**Bacillus subtilis serC Phosphoserine aminotransferase**

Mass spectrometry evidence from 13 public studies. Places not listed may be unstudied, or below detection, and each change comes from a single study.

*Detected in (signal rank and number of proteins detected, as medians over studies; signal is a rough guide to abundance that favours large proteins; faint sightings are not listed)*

pellicle biofilm  #240 of 2500 (1 study)
cultured cells  #410 of 1600 (9 studies, middle half 280 to 680)
spores  #460 of 1800 (1 study)
spores and germinating cells  #500 of 1500 (1 study)

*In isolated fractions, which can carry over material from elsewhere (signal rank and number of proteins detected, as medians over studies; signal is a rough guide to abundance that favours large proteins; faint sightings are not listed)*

cultured cells, cytosol  #140 of 1100 (1 study)
cultured cells, soluble fraction  #220 of 1700 (1 study)

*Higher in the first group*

Bacillus subtilis PY79 wild-type cells | 3% ethanol (60 min) vs untreated | 2.7x (n=3)
Bacillus subtilis PY79 cells with clean deletion of rsbRA-rsbS and all other stressosome components | 3% ethanol (60 min) vs untreated, in stressosome deletion strain | 2.5x (n=3)
Bacillus subtilis PY79 cells with stop codons in rsbRA and rsbS and deletion of other stressosome components | 3% ethanol (60 min) vs untreated, in rsbRA/rsbS stop-codon strain | 1.7x (n=3)
Bacillus subtilis cultures grown in LB medium at 37 °C | 60 min at 54 °C vs before heat shock, wild type | 2x (n=3)
Bacillus subtilis 168 cells grown in LB | transition phase vs late exponential phase, ymcA deletion | 1.9x (n=4)

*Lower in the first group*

Bacillus subtilis 168 cells grown in LB | ymcA deletion vs wild type, late exponential phase | 4x (n=4)